## Rattus norvegicus Psma2 (Proteasome subunit alpha type-2) [P17220]

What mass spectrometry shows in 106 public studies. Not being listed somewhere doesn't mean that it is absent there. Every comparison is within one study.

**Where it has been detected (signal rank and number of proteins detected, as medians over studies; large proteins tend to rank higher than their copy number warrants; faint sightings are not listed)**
* cultured neuronal cells  rank 360 of 6300 (1 study)
* cardiac fibroblasts  rank 260 of 2800 (1 study)
* PC12 cells  rank 310 of 3600 (3 studies, 210 to 890)
* spermatocytes  rank 390 of 4300 (1 study)
* spermatids  rank 400 of 4200 (1 study)
* testis  rank 350 of 3000 (4 studies, 310 to 390)
* INS-1E cells  rank 690 of 10000 (1 study)
* saliva  rank 130 of 360 (1 study)
* INS-1 cells  rank 500 of 5000 (1 study)
* Sertoli cells  rank 540 of 4400 (1 study)
* cochlea  rank 370 of 2000 (1 study)
* right atrium  rank 630 of 5700 (1 study)
* RCS cells  rank 490 of 3400 (1 study)
* oligodendrocyte precursor cells  rank 500 of 3400 (1 study)
* cardiomyocytes  rank 520 of 3500 (4 studies, 310 to 1200)
* spleen  rank 460 of 2600 (1 study)
* lung  rank 640 of 5100 (3 studies, 550 to 1100)
* thymus  rank 550 of 3800 (1 study)
* glomerulus  rank 710 of 6200 (1 study)
* left atrium  rank 720 of 5600 (1 study)
* ovary  rank 480 of 2400 (1 study)
* kidney tubules  rank 750 of 5900 (1 study)
* NR8383 cells  rank 620 of 3600 (2 studies, 400 to 840)
* cortical neurons  rank 600 of 3300 (2 studies, 320 to 880)
* left ventricle  rank 800 of 5400 (1 study)
* visual cortex  rank 510 of 1900 (1 study)
* cerebral cortex  rank 740 of 3900 (1 study)
* skeletal muscle  rank 600 of 2600 (2 studies, 560 to 640)
* astrocytes  rank 560 of 2200 (2 studies, 370 to 750)
* heart primordium  rank 1000 of 7200 (1 study)
* liver  rank 670 of 3000 (14 studies, middle half 580 to 860)
* primitive heart tube  rank 1000 of 7100 (1 study)
* right ventricle  rank 690 of 3200 (2 studies, 620 to 760)
* kidney  rank 790 of 4000 (6 studies, 620 to 2000)
* bone marrow mesenchymal stromal cells  rank 1100 of 7300 (1 study)
* brain  rank 720 of 3200 (9 studies, middle half 660 to 750)
* heart  rank 810 of 4000 (11 studies, middle half 730 to 1300)
* spinal dorsal horn  rank 540 of 1700 (1 study)
* submandibular gland  rank 940 of 4700 (1 study)
* INS-1 832/13 cells  rank 800 of 3200 (1 study)
* C6 cells  rank 390 of 770 (1 study)
* primary hepatocytes  rank 660 of 2200 (1 study)
* nucleus accumbens  rank 1100 of 5900 (2 studies, 760 to 1500)
* R28 cells  rank 1000 of 4200 (1 study)
* heart ventricle  rank 720 of 2100 (1 study)
* spinal cord  rank 1200 of 5500 (4 studies, 870 to 3100)
* neocortex  rank 890 of 3300 (1 study)
* muscle  rank 610 of 1400 (1 study)
* colon  rank 740 of 1800 (1 study)
* skin  rank 480 of 780 (1 study)
* prostate  rank 1100 of 3900 (1 study)
* cerebellum molecular layer  rank 1200 of 5100 (1 study)
* hippocampus  rank 1200 of 4400 (9 studies, middle half 880 to 1500)
* cardiomyocyte-neuron co-culture  rank 970 of 2500 (1 study)
* heart left ventricle  rank 1100 of 3300 (4 studies, 830 to 1600)
* trigeminal ganglion  rank 1400 of 4800 (1 study)
* atrial cardiomyocytes  rank 1400 of 4400 (1 study)
* frontal cortex  rank 1600 of 5800 (2 studies, 1500 to 1700)
* cerebellar white matter  rank 1700 of 4900 (1 study)
* neurointermediate lobe of pituitary  rank 2100 of 7400 (2 studies, 1800 to 2300)
* NR8383 macrophages  rank 900 of 1300 (1 study)
* medial prefrontal cortex  rank 1800 of 4500 (1 study)
* medial amygdala  rank 1800 of 4500 (1 study)
* lateral septum  rank 1900 of 3800 (1 study)

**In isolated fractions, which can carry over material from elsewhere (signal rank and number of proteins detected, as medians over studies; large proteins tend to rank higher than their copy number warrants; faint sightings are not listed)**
* brain, synaptic vesicles  rank 140 of 3200 (1 study)
* liver, microsomes  rank 190 of 5400 (1 study)
* cultured neuronal cells, culture medium  rank 170 of 2900 (1 study)
* PC12 cells, culture medium  rank 240 of 1900 (1 study)
* INS-1E cells, cytoplasm  rank 460 of 6800 (1 study)
* neonatal ventricular myocytes, culture medium  rank 140 of 620 (1 study)
* juxtamedullary renal cortex, depleted of abundant proteins  rank 340 of 1500 (1 study)
* prefrontal cortex, non-synaptic mitochondria  rank 280 of 960 (1 study)
* outer renal cortex, depleted of abundant proteins  rank 370 of 1500 (1 study)
* right ventricle, mitochondria  rank 590 of 2500 (1 study)
* cultured neurons, membranes  rank 580 of 2300 (1 study)
* hippocampus, synaptoneurosomes  rank 1100 of 3800 (1 study)
* L6 myoblasts, membranes  rank 1400 of 6200 (1 study)
* frontal cortex, synaptosomes  rank 1800 of 6700 (1 study)
* INS-1E cells, membranes  rank 2400 of 9300 (1 study)

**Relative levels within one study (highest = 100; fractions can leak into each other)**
* fractions of INS-1E cells: cytoplasm 100, whole 47, membranes 9, nucleus 4

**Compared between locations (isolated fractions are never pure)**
* cytoplasm vs total lysate, in Rattus norvegicus INS-1E cells: 1.7× higher (n=3)
* membrane fraction vs total lysate, in Rattus norvegicus INS-1E cells: 6.1× lower (n=3)
* nucleus vs total lysate, in Rattus norvegicus INS-1E cells: 13× lower (n=3)
* skeletal muscle vs liver, both fresh frozen, in Rattus norvegicus: 2× lower (n=4)
* testis vs kidney, in Rattus norvegicus: 1.8× higher (n=4)
* testis vs liver, in Rattus norvegicus: 1.5× higher (n=3)